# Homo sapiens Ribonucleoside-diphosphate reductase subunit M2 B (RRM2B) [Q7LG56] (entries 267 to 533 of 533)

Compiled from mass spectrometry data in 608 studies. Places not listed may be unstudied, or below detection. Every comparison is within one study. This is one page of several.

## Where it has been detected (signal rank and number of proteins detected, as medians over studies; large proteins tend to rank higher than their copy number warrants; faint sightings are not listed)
  MFM223 and MDA-MB-231 cells	no. 3800 of 6900 (1 study)
  BT40 cells	no. 3100 of 4600 (1 study)
  jejunal enterocytes	no. 3600 of 6200 (1 study)
  H9 embryonic stem cells	no. 3100 of 4600 (1 study)
  cerebral cortex	no. 3400 of 5500 (1 study)
  AML cells	no. 3600 of 6200 (2 studies)
  HEK293A cells	no. 3000 of 4400 (1 study)
  MAST109 cells	no. 4300 of 8700 (1 study)
  DU145 cells	no. 3600 of 6200 (2 studies, 3300 to 3900)
  LM2 cells	no. 3900 of 7400 (1 study)
  exocrine pancreas parenchyma	no. 3500 of 5900 (1 study)
  liver	no. 3300 of 5300 (5 studies, 2500 to 4000)
  LPS141 cells	no. 4200 of 8200 (1 study)
  skin organoid epidermis	no. 3900 of 7100 (1 study)
  A375R cells	no. 3500 of 5600 (1 study)
  OCI-AML5 cells	no. 3600 of 5900 (1 study)
  SW1990 cells	no. 3900 of 7000 (1 study)
  metastatic pancreatic ductal adenocarcinoma tumor	no. 3900 of 7000 (1 study)
  synovial membrane	no. 3900 of 7000 (1 study)
  mobilized peripheral blood CD34+ cells	no. 4300 of 8300 (1 study)
  embryoid bodies	no. 4000 of 7200 (1 study)
  HEK293 cells	no. 4000 of 7100 (22 studies, middle half 3100 to 4400)
  pericytes	no. 3800 of 6500 (1 study)
  MDA-MB-231 cells	no. 3800 of 6400 (13 studies, middle half 3500 to 4000)
  HFFF-TERT fibroblasts (Homo sapiens with Human betaherpesvirus 5)	no. 4200 of 7800 (1 study)
  osteoblasts	no. 4000 of 7100 (1 study)
  neutrophils	no. 3400 of 5000 (1 study)
  prefrontal cortex	no. 4400 of 8500 (1 study)
  HT-29 cells	no. 4600 of 9100 (3 studies, 3800 to 5300)
  EOL-1 cells	no. 3700 of 5900 (1 study)
  pancreatic tumor	no. 4300 of 8200 (2 studies, 4200 to 4500)
  TIG-3 cells	no. 3900 of 6700 (1 study)
  OCI-AML2 cells	no. 3700 of 6100 (1 study)
  BJ-5ta cells	no. 3800 of 6400 (1 study)
  HFFF2 cells	no. 3900 of 6700 (1 study)
  PANC-1 cells	no. 4100 of 7200 (4 studies, 3400 to 4900)
  THP-1 macrophages	no. 3600 of 5500 (3 studies, 2100 to 3800)
  A549-hACE2 cells (Homo sapiens with Severe acute respiratory syndrome coronavirus 2)	no. 4000 of 6700 (1 study)
  gingival fibroblasts (Homo sapiens with Human alphaherpesvirus 1)	no. 3500 of 5200 (1 study)
  pancreatic duct-like organoids	no. 3400 of 5000 (2 studies, 2700 to 4200)
  medulloblastoma	no. 4300 of 7700 (2 studies, 3800 to 4700)
  skin tumor	no. 3900 of 6500 (1 study)
  A549-hACE2 cells	no. 4000 of 6700 (1 study)
  K562 cells	no. 4200 of 7500 (10 studies, middle half 3600 to 4800)
  T cells	no. 3500 of 5300 (2 studies, 3400 to 3700)
  T24 cells	no. 4300 of 7700 (2 studies, 3800 to 4800)
  right atrium	no. 3500 of 5200 (1 study)
  AMO-1 cells	no. 3600 of 5300 (1 study)
  HEK293 Flp-In cells	no. 4500 of 8400 (1 study)
  kidney cortex	no. 3900 of 6200 (1 study)
  HMy2.C1R cells	no. 4400 of 7700 (1 study)
  DKFZ-BT40 cells	no. 3800 of 5600 (1 study)
  H441 cells	no. 4400 of 7700 (2 studies, 4100 to 4700)
  interventricular septum	no. 3700 of 5400 (1 study)
  293T cells (Homo sapiens with Severe acute respiratory syndrome coronavirus 2)	no. 4400 of 7600 (1 study)
  A2780 cells	no. 4400 of 7600 (2 studies, 4000 to 4800)
  GAMG cells	no. 4200 of 7000 (2 studies, 4000 to 4400)
  Flp-In 293 cells	no. 4400 of 7700 (1 study)
  PSN1 cells	no. 4700 of 8900 (1 study)
  iPSC-derived neurons	no. 4400 of 7500 (4 studies, 3800 to 4700)
  293T cells	no. 4400 of 7600 (1 study)
  SW480 cells	no. 4600 of 8200 (4 studies, 2000 to 5300)
  RC-K8 cells	no. 4500 of 7800 (1 study)
  SIG-M5 cells	no. 3900 of 5800 (1 study)
  KG-1a cells	no. 3900 of 6000 (1 study)
  HFFF-TERT fibroblasts (Homo sapiens with human cytomegalovirus)	no. 4400 of 7300 (1 study)
  RS4;11 cells	no. 3900 of 5800 (1 study)
  Huh7 cells	no. 4600 of 7900 (6 studies, 2700 to 6700)
  HAP1 cells	no. 4500 of 7600 (5 studies, 4200 to 5200)
  T-REx-293 cells	no. 4900 of 8900 (1 study)
  KCNR cells	no. 4800 of 8700 (1 study)
  KBM-7 cells	no. 4500 of 7500 (1 study)
  leukemic stem/progenitor cells	no. 4600 of 7800 (1 study)
  MEG-01 cells	no. 4400 of 7300 (2 studies, 4100 to 4800)
  MD55A3 cells	no. 4600 of 7700 (1 study)
  iPSC-derived neural cells	no. 4700 of 8300 (1 study)
  CD8+ CAR-T cells	no. 4200 of 6400 (1 study)
  SD-1 cells	no. 3900 of 5700 (1 study)
  K029A cells	no. 4300 of 6600 (1 study)
  blastocyst	no. 4000 of 5800 (1 study)
  colorectal tumor	no. 5300 of 10000 (1 study)
  hESC-derived organoids	no. 4500 of 7200 (1 study)
  Merkel cell carcinoma xenograft tumor (Homo sapiens with Mus musculus)	no. 5500 of 11000 (1 study)
  breast	no. 4400 of 6600 (2 studies, 3700 to 5000)
  iPSC-derived cardiac cells	no. 4500 of 6800 (1 study)
  choroid plexus organoids	no. 4300 of 6300 (1 study)
  Ewing sarcoma cells	no. 4600 of 7300 (1 study)
  NCI-H1568 cells	no. 4600 of 7200 (1 study)
  mesangial cells	no. 4500 of 6800 (1 study)
  KM12SM cells	no. 4500 of 6700 (1 study)
  head and neck squamous cell carcinoma tumor	no. 5300 of 9200 (1 study)
  SKOV3-IP1 cells	no. 4400 of 6300 (1 study)
  Huh7 cells (Homo sapiens with Severe acute respiratory syndrome coronavirus 2)	no. 4800 of 7600 (1 study)
  pericytes (Homo sapiens with Human immunodeficiency virus 1 with Severe acute respiratory syndrome coronavirus 2)	no. 4500 of 6500 (1 study)
  transplanted colon organoids	no. 4500 of 6700 (1 study)
  DAOY cells	no. 4600 of 7000 (1 study)
  OPM-2 cells	no. 5000 of 8100 (1 study)
  KM12C cells	no. 4600 of 6800 (1 study)
  QBI-293 cells	no. 4700 of 7000 (1 study)
  COR-L24 cells	no. 5200 of 8500 (1 study)
  LS1034 cells	no. 5000 of 7900 (1 study)
  NCI-H1975 cells	no. 5100 of 7900 (1 study)
  SW620 cells	no. 4900 of 7300 (2 studies, 4600 to 5200)
  SK-MEL-147 cells	no. 5100 of 8000 (1 study)
  renal proximal tubular epithelial cells	no. 5000 of 7500 (1 study)
  A431 cells	no. 5100 of 7900 (1 study)
  LS180 cells	no. 6100 of 11000 (1 study)
  Mast97 cells	no. 5500 of 8700 (1 study)
  1BR3-hTERT cells	no. 5100 of 7400 (1 study)
  renal proximal tubular epithelial cells (Homo sapiens with BK polyomavirus)	no. 5100 of 7500 (1 study)
  urothelial cells	no. 5100 of 7500 (1 study)
  NALM-6 cells	no. 5400 of 8100 (1 study)
  Jurkat cells	no. 5200 of 7500 (3 studies, 3600 to 5600)
  urothelial cells (Homo sapiens with BK polyomavirus)	no. 5300 of 7500 (1 study)
  SK-MEL-28 cells	no. 6600 of 11000 (1 study)
  1321N1 cells	no. 7500 of 11000 (1 study)

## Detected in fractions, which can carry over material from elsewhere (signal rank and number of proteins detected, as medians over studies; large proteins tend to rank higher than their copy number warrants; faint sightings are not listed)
  Man-13 embryonic stem cells, culture medium	no. 54 of 2300 (1 study)

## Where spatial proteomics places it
  cytosol	NCI-H2009 cells, HEK293 cells, SGBS adipocytes, SGBS preadipocytes, iNeurons, CFBE41o- cells, A549 cells

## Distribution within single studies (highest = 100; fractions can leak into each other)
  pleura cancer cell lines 100, kidney cancer cell lines 48, soft tissue cancer cell lines 39, prostate cancer cell lines 36, down to esophagus cancer cell lines 13
  MCF7 cells 100, LCC2 cells 81, HCC1954 cells 70, HCC1569 cells 63, down to HCC1187 cells 38
  HCC1419 cells 100, MCF7 cells 39, T47D cells 34, HCC1143 cells 30, down to SUM149PT cells 20
  HCC2157 cells 100, BT-549 cells 87, MDA-MB-453 cells 80, MDA-MB-231 cells 61, down to MDA-MB-468 cells 41
  neural progenitor cells 100, induced pluripotent stem cells 27
  induced pluripotent stem cells 100, foreskin fibroblasts 58, embryoid bodies 45
  RKO cells 100, induced pluripotent stem cells 64, HT-29 cells 18
  SK-MEL-1 cells 100, SK-MEL-3 cells 43, A375 cells 36, SH-4 cells 29, down to RPMI-7951 cells 11
  MN-60 cells 100, COG-LL-355h cells 64, COG-LL-394h cells 47, COG-LL-402h cells 43, down to DND-41 cells 16
  TT cells 100, COR-L24 cells 26, KYSE-270 cells 2, SU.86.86 cells 1
  U2OS cells 100, HCT116 cells 25, HEK293T cells 21, RPE1 cells 13
  HuH-6 cells 100, HepG2 cells 51, Huh7 cells 43, HuH-1 cells 42, down to SNU-387 cells 14
  MCF7 cells 100, NCI-H2030 cells 68, LPS141 cells 62, NCI-H1975 cells 35, down to SK-MEL-2 cells 22
  Huh-6 cells 100, HepG2 cells 51, PH5CH-LTm cells 43, Huh7 cells 43, down to SNU-387 cells 14
  NCI-H23 cells culture medium 100, NCI-H1975 cells culture medium 21
  fractions of neural stem cells: cytosol 100, whole 78, nucleus 31

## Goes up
  6 Gy irradiation (48 h) vs untreated, in PBRM1 knockout cells, in human 1BR3-hTERT immortalized fibroblasts: 1.4× (n=2)
  22Rv1 prostate cancer cells vs benign RWPE-1 cells, both in MEM, in human 22Rv1 prostate cancer cells vs human RWPE-1 benign prostate epithelial cells: 1.7× (n=3)
  riboflavin-deficient vs 1 µM riboflavin medium, 144 h, in human A375 melanoma cells: 2.8× (n=5)
  BRAF-inhibitor-resistant A375R vs parental A375, both DMSO-treated, in BRAF-inhibitor-resistant human A375R melanoma cells selected with PLX4032 vs human A375 melanoma cells: 1.7× (n=4)
  bleomycin (60 ug/mL, 72 h) vs DMSO control, in human A549 lung adenocarcinoma cells: 2.6× (n=5)
  cisplatin vs dimethylformamide vehicle, in human A549 lung carcinoma cells: 2.2× (n=5)
  4 Gy ionizing radiation vs unirradiated, both control siRNA, in human A549 lung carcinoma cells: 1.5× (n=3)
  4 Gy ionizing radiation vs unirradiated, both PRDX6 knockdown, in human A549 lung carcinoma cells: 2.1× (n=3)
  tubercidin vs DMSO, SARS-CoV infected, in human A549-ACE2 cells: 1.5× (n=4)
  tubercidin vs DMSO, SARS-CoV-2 infected, in human A549-ACE2 cells: 1.8× (n=4)
  adrenocortical tumour vs normal adrenal tissue, in adrenal gland tissue from children: 1.7× (n=32)
  covalent PIN1 inhibitor CL71 vs DMSO, in cultured human cells: 1.3× (n=2)
  120 days of differentiation vs undifferentiated stem cells, in human neocortex-derived neuroepithelial stem cell cultures: 1.6× (n=2)
  doxycycline-induced EWSR1-ERG knockdown vs untreated, in human EW-3 Ewing sarcoma cells with doxycycline-inducible EWSR1-ERG shRNA: 1.9× (n=3)
  chronic heat stress 39 °C for 1 day vs 37 °C, wild type, in human HEK293T cells: 2.1× (n=3)
  chronic heat stress 39 °C for 4 days vs 37 °C, wild type, in human HEK293T cells: 1.9× (n=3)
  chronic heat stress 39 °C for 1 day vs 37 °C, Hsp90α knockout, in human HEK293T cells: 1.6× (n=3)
  chronic heat stress 39 °C for 4 days vs 37 °C, Hsp90α knockout, in human HEK293T cells: 3.7× (n=3); this study has 2 more such comparisons
  MG132 vs DMSO in cysteine-free medium, in human HEK293T cells: 1.5× (n=4)
  HNF4A DNA-binding domain deletion vs wild type, at day 16, in immature hepatocytes (day 16 of differentiation) derived from human embryonic stem cells: 5.1× (n=4)
  LYN knockout vs wild type, in secreted proteins in serum-free conditioned medium of human HS-5 bone marrow stromal cells: quantified only in LYN KO (n=3)
  miR-940 overexpression vs control pre-miR transfection, in human HT-1080 fibrosarcoma cells: 2.4× (n=4)
  PHD2 and GSTP1 double knockout vs control, in human HT29 colorectal cancer cells: 2.2× (n=3)
  ionizing radiation-induced senescence vs proliferating cells, in human hTERT RPE-1 retinal pigment epithelial cells: 3× (n=4)
  replicative senescent vs proliferative, in NP-40-insoluble fraction of human IMR90 lung fibroblasts: 2× (n=4)
  replicative senescent vs proliferative, both ATP-supplemented, in NP-40-insoluble fraction of human IMR90 lung fibroblasts: 2× (n=4)
  replicative senescent vs proliferative, in NP-40-soluble fraction of human IMR90 lung fibroblasts: 1.9× (n=4)
  replicative senescent vs proliferative, both ATP-supplemented, in NP-40-soluble fraction of human IMR90 lung fibroblasts: 1.9× (n=4)
  replicative senescent vs proliferative, in total lysate of human IMR90 lung fibroblasts: 1.8× (n=4)
  Inflachromene (5 days) vs untreated, in proliferative early-passage human IMR90 lung fibroblasts: 5.1× (n=3)
  DMAG-17 (3 days) vs untreated, in proliferative early-passage human IMR90 lung fibroblasts: 1.7× (n=3)
  serum starvation (0.01% FBS, 1 day) vs complete medium, in proliferative early-passage human IMR90 lung fibroblasts: 1.7× (n=3)
  hydrogen peroxide (2 h, lysed 24 h later) vs untreated, in proliferative early-passage human IMR90 lung fibroblasts: 1.7× (n=3)
  replicative senescence vs proliferative cells, in human IMR90 lung fibroblasts: 1.8× (n=4)
  replicative senescence vs proliferative, in human IMR90 lung fibroblasts: 1.7× (n=4)
  replicative senescence vs proliferative, both treated with 8 uM Bortezomib for 4 h, in human IMR90 lung fibroblasts: 1.7× (n=4)
  day 4 vs day 0 of neuronal differentiation, in H9 human embryonic stem cells differentiating into induced neurons by NGN2 induction: 1.4× (n=2)
  day 17 of differentiation vs day 0, in human induced pluripotent stem cells differentiated into keratinocytes in culture: 1.6× (n=5)
  chronic BRAF-inhibitor resistant vs parental, both DMSO-treated, in human K029A melanoma cells: 1.3× (n=3)
  differentiation day 3 (72 h) vs proliferating myoblasts (day -1), in immortalized human KM155C25 skeletal muscle satellite cells: 1.3× (n=3)
  differentiation day 4 (96 h) vs proliferating myoblasts (day -1), in immortalized human KM155C25 skeletal muscle satellite cells: 1.5× (n=3)
  lymphocyte-rich hepatocellular carcinoma vs adjacent normal tissue, in formalin-fixed paraffin-embedded liver tissue from patients with hepatocellular carcinoma: 2.2× (n=13)
  LNCaP prostate cancer cells vs benign RWPE-1 cells, both in MEM, in human LNCaP prostate cancer cells vs human RWPE-1 benign prostate epithelial cells: 2.7× (n=3)
  coculture with M1B26 cells (bulk red cells) vs MCF10A cells alone, in FACS-sorted red-labelled human MCF10A breast epithelial cells: 1.6× (n=5)
  long-term estrogen-deprived (LTED) cells in their own estrogen-free medium vs parental cells in normal medium, in human MCF7 breast cancer cells: 1.5× (n=3)
  talazoparib (50 nM, 48 h) vs DMSO, in human MEL202 uveal melanoma cells with SF3B1 R625G mutation: 1.4× (n=3)
  talazoparib (50 nM, 48 h) vs DMSO, in human MEL202 R625G-DEG (SF3B1 revertant, degron knock-in) uveal melanoma cells: 1.6× (n=2)
  formalin-fixed paraffin-embedded vs fresh frozen preservation, in WHO grade I meningioma tumour tissue from patients: 1.5× (n=8)
  doxycycline-induced EWSR1-FLI1 knockdown vs untreated, in human MHH-ES-1 Ewing sarcoma cells with doxycycline-inducible EWSR1-FLI1 shRNA: 3.3× (n=3)
  neural progenitor cells vs pluripotent stem cells, in neural progenitor cells differentiated from human induced pluripotent stem cells vs human induced pluripotent stem cells: 3.3× (n=6)
  PC3 prostate cancer cells vs benign RWPE-1 cells, both in MEM, in human PC3 prostate cancer cells vs human RWPE-1 benign prostate epithelial cells: 2.7× (n=3)
  ZNF217 knockout vs wild type, in human RC-K8 lymphoma cell clones: 1.9× (n=4)
  palbociclib 6 days vs 2 days, in human RPE1 cells arrested in G1 with palbociclib: 1.7× (n=3)
  palbociclib alone (enlarged) vs palbociclib plus Torin1 for 6 days, in human RPE1 cells arrested in G1 with palbociclib: 1.3× (n=3)
  FT671 vs DMSO, undifferentiated, in human SH-SY5Y neuroblastoma cells: 3.1× (n=3)
  differentiation for 10 days vs undifferentiated, wild type, in human SH-SY5Y neuroblastoma cells: 2.5× (n=3)
  temozolomide for 3 days vs untreated, in human U251 glioblastoma cells under continuous temozolomide treatment: 1.5× (n=5)
  temozolomide for 6 days vs untreated, in human U251 glioblastoma cells under continuous temozolomide treatment: 1.5× (n=5)
  Nutlin-3a (24 h) vs DMSO, in parental cells, in human U2OS osteosarcoma cells: 3.2× (n=10)
  Nutlin-3a (24 h) vs DMSO, in RFX7 knock-out cells, in human U2OS osteosarcoma cells: 2× (n=10)
  CPSF6 knockdown vs non-silencing control, both at 37 °C, in human U-2 OS osteosarcoma cells: 2.4× (n=4)
  CPSF6 knockdown vs non-silencing control, both at 32 °C, in human U-2 OS osteosarcoma cells: 2.2× (n=4)
  CPSF6 knockdown vs non-silencing control, both at 39 °C, in human U-2 OS osteosarcoma cells: 2.5× (n=4)
  olaparib vs DMSO, both ARH3 knockout with 90 min H2O2, in chromatin fraction of human U2OS ARH3 knockout cells: 1.6× (n=4)

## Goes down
  osteogenic induction for 14 days vs growth medium (day 0), mock control cells, in human ASC/TERT1 adipose-derived mesenchymal stem cells carrying an empty vector: 1.5× (n=3)
  osteogenic induction for 14 days vs growth medium (day 0), control shRNA cells, in human ASC/TERT1 adipose-derived mesenchymal stem cells carrying a control shRNA vector: 1.8× (n=3)
  SARS-CoV-2 infection vs mock, in primary human brain astrocytes cultured from healthy cortical tissue: 1.4× (n=3)
  HIV-1 and SARS-CoV-2 co-infection vs mock, in primary human brain astrocytes cultured from healthy cortical tissue: 1.6× (n=3)
  EBV infection (2 days) vs uninfected, in primary B cells isolated from human peripheral blood and cultured: 1.9× (n=3)
  EBV infection (4 days) vs uninfected, in primary B cells isolated from human peripheral blood and cultured: 2.5× (n=3)
  EBV infection (7 days) vs uninfected, in primary B cells isolated from human peripheral blood and cultured: 2.3× (n=3)
  EBV infection (14 days) vs uninfected, in primary B cells isolated from human peripheral blood and cultured: 2.4× (n=3)
  EBV infection (28 days) vs uninfected, in primary B cells isolated from human peripheral blood and cultured: 2.2× (n=3)
  c9+FTLD-TDP vs healthy control, in brain tissue from human donors: 1.7× (n=10)
  prototypic OROV BeAn infection vs mock, in brain organoids derived from human induced pluripotent stem cells: 2.2× (n=3)
  96 h after BCR stimulation vs before stimulation, in primary chronic lymphocytic leukemia B cells from peripheral blood of patients, cultured ex vivo: 1.9× (n=6)
  neurons vs neural progenitor cells, in cortical neurons differentiated from human induced pluripotent stem cells vs neural progenitor cells differentiated from human induced pluripotent stem cells: 6.3× (n=6)
  14 days of differentiation (PBS) vs undifferentiated, in human neural stem cells differentiated in culture for 14 days vs human neural stem cells in culture: 1.6× (n=3)
  embryoid bodies vs iPSCs, in embryoid bodies differentiated from human hi12 iPSCs vs human hi12 induced pluripotent stem cells: 2.3× (n=3)
  embryoid body differentiation vs undifferentiated stem cells, in embryoid bodies differentiated from human H9 embryonic stem cells vs human H9 embryonic stem cells: 1.3× (n=3)
  embryoid body differentiation vs undifferentiated stem cells, in embryoid bodies differentiated from human HS980 embryonic stem cells vs human HS980 embryonic stem cells: 1.5× (n=3)
  STIL vs FOXJ1-negative epithelium, in laser-microdissected epithelial cells from human fallopian tube lesions and high-grade serous carcinoma: 2.7× (n=8)
  RSL3 vs vehicle (DMSO), in human HT-1080 fibrosarcoma cells: 1.4× (n=3)
  day 1 vs day 0 of neuronal differentiation, in H9 human embryonic stem cells differentiating into induced neurons by NGN2 induction: 1.5× (n=2)
  day 2 vs day 0 of neuronal differentiation, in H9 human embryonic stem cells differentiating into induced neurons by NGN2 induction: 1.3× (n=2)
  day 14 of neuronal induction vs undifferentiated iPSCs, in human iPSC-derived cells carrying doxycycline-inducible NGN2, cultured feeder-free: 1.7× (n=3)
  iPSC 201B7 vs parental dermal fibroblasts, in human induced pluripotent stem cells 201B7 vs human dermal fibroblasts HDF1388 in culture: 3.1× (n=3)
  lesional vs non-lesional skin of psoriasis patients, in laser-microdissected inner epidermis (excluding stratum corneum) of human skin biopsies: 1.5× (n=8)
  lesional psoriasis skin vs healthy control skin, in laser-microdissected inner epidermis (excluding stratum corneum) of human skin biopsies: 1.6× (n=8)
  JC polyomavirus infection (day 21) vs mock infection, in small extracellular vesicles from the supernatant of human iPSC-derived astrocytes: 1.5× (n=4)
  passage 0 vs day 17 of differentiation, in human induced pluripotent stem cells differentiated into keratinocytes in culture: 1.6× (n=5)
  day 7 of neuronal differentiation vs undifferentiated iPSCs, in human KOLF2.1J iPSCs differentiated into neurons in culture: 4× (n=5)
  day 10 of neuronal differentiation vs undifferentiated iPSCs, in human KOLF2.1J iPSCs differentiated into neurons in culture: 4.5× (n=5)
  day 14 of neuronal differentiation vs undifferentiated iPSCs, in human KOLF2.1J iPSCs differentiated into neurons in culture: 4.8× (n=5)
  day 21 of neuronal differentiation vs undifferentiated iPSCs, in human KOLF2.1J iPSCs differentiated into neurons in culture: 5.2× (n=5)
  day 28 of neuronal differentiation vs undifferentiated iPSCs, in human KOLF2.1J iPSCs differentiated into neurons in culture: 8.3× (n=5)
  day 4 of differentiation vs day 0 iPSCs, in human Ff-I01 iPSCs differentiated into hepatocyte-like cells in 2D culture: 4.4× (n=2)
  day 7 of differentiation vs day 0 iPSCs, in human Ff-I01 iPSCs differentiated into hepatocyte-like cells in 2D culture: 3.3× (n=3)
  day 9 of differentiation vs day 0 iPSCs, in human Ff-I01 iPSCs differentiated into hepatocyte-like cells in 2D culture: 1.5× (n=3)
  day 11 of differentiation vs day 0 iPSCs, in human Ff-I01 iPSCs differentiated into hepatocyte-like cells in 2D culture: 2.9× (n=3); this study has 3 more such comparisons
  hepatocellular carcinoma tumor vs adjacent non-tumor tissue, in liver tissue from patients with hepatocellular carcinoma: 1.8× (n=124)
  co-culture with MDA-MB-231 cells (24 h, Transwell) vs culture alone, in human MCF7 breast cancer cells: 1.3× (n=3)
  day 21 neural stem cells vs day 0 iPSCs, in 3D neural stem cell spheroids derived from human SBAD2 iPSCs by neural induction vs human SBAD2 induced pluripotent stem cells: 2.4× (n=5)
  signet ring carcinoma cells vs non-cancerous epithelial cells, in laser-microdissected cells from formalin-fixed prostate tissue of a patient with signet ring cell carcinoma: 2.3× (n=3)
  day 3 vs day 0 of neuronal induction, 2D culture, in human ReNcell neural stem cells differentiated into neurons: 1.8× (n=2)
  day 8 vs day 0 of neuronal induction, 2D culture, in human ReNcell neural stem cells differentiated into neurons: 1.4× (n=2)
  c-Myc transformed vs immortalized parent line, in human TIG-3 diploid fibroblasts and lines derived from them: 3.3× (n=4)
  TBXT-inhibiting DARPin D4 vs control DARPin E3_5, both with non-targeting sgRNA, in human UM-Chor1 chordoma cells expressing Cas9: 1.5× (n=3)
  TBXT-inhibiting DARPin D4 vs control DARPin E3_5, both with IGFBP3 knockout, in human UM-Chor1 chordoma cells expressing Cas9: 1.6× (n=3)

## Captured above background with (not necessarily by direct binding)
  VPS72 antibody IP vs GFP antibody IP, in native mononucleosome chromatin immunoprecipitates from human HEK293T cells: quantified only in VPS72 IP (n=2)
  HSP27 immunoprecipitation vs beads-only control, in anti-HSP27 immunoprecipitations from human LNCaP prostate cancer cells: quantified only in HSP27 IP (n=3)
  GFP-VPS4a pull-down vs GFP control pull-down, in anti-GFP pull-downs from human U2OS cells: quantified only in VPS4a bait (n=3)
  APEX2-ULK1 wild type vs APEX2 alone, both tethered to mitochondria, in APEX2 proximity-labelling streptavidin pull-downs from human U2OS Flp-In T-REx cells expressing mitochondria-anchored FRB-FIS1: 3.3× (n=3)

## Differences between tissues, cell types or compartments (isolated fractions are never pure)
  nucleus vs cytosol, resting cells, in Homo sapiens CD4+ T cells: 4.4× lower (n=3)
  membrane/organelle fraction vs cytosol, resting cells, in Homo sapiens CD4+ T cells: 4.2× lower (n=3)
  fibroblasts vs embryonic stem cells, in Homo sapiens: 4.4× lower (n=3)
  fibroblastic foci vs IPF alveoli, in laser-capture microdissected formalin-fixed lung tissue from humans: 2.8× lower (n=12)
  fibroblasts vs iPSCs, in Homo sapiens: 1.7× lower (n=3)
  foreskin fibroblasts vs H9 embryonic stem cells, in Homo sapiens: 1.4× lower (n=3)
  immortalized HCMEC/D3 cells vs primary HBMVEC, in Homo sapiens: 4.3× lower (n=3)
  nuclear fraction vs cytoplasmic fraction, in Homo sapiens HEK293F cells: quantified only in cytoplasm input (n=4)
  hepatic stellate cells vs hepatocytes, in Homo sapiens: 3× higher (n=3)
  HT-29 cells vs iPSCs, in Homo sapiens: 3.5× lower (n=3)
  hiPS cells vs HEK293 cells, both carrying inducible KRAB-dCas9, in Homo sapiens: 4.6× higher (n=3)
  nucleus vs whole cell input, in human neural stem cells: 2.4× lower (n=4)
  nucleus vs cytosol, in human neural stem cells: 2.9× lower (n=4)
  ductal organoids vs exocrine tissue, in Homo sapiens: 2.9× higher (n=2)
  islets vs exocrine tissue, non-pregnant, in Homo sapiens: 1.7× higher (n=6)
  RKO cells vs iPSCs, in Homo sapiens: 1.6× higher (n=3)
  fibroblast-like synoviocytes vs mesenchymal stromal cells, in Homo sapiens: 1.9× higher (n=5)

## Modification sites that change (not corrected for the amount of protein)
  S20 phosphorylation (Q7LG56): MRTX1257 (24 h) vs DMSO, in human MIA PaCa-2 pancreatic cancer cells: 1.4× lower (n=4)
  S329 phosphorylation (Q7LG56): 30 min anti-IgM stimulation vs unstimulated, both with DMSO solvent, in human BL-2 Burkitt lymphoma cells: 1.5× higher (n=2)
  Y331 phosphorylation (Q7LG56): 30 min anti-IgM stimulation vs unstimulated, both with DMSO solvent, in human BL-2 Burkitt lymphoma cells: 2.4× higher (n=2)